Tb927.7.3080 (Kinetochore interacting protein 4) in Trypanosoma brucei

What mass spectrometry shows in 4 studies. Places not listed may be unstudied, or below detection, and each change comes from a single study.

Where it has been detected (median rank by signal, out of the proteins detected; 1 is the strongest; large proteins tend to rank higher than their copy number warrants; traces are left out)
- bloodstream form  no. 2200 of 3900 (1 study)
- cultured cells  no. 2400 of 3900 (2 studies, 2300 to 2500)

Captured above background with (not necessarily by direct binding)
- anti-GFP pull-downs from procyclic-form Trypanosoma brucei brucei cells | eYFP-MVP1 pull-down vs untagged parental control, Triton X-100 low salt | 3.8-fold (n=3)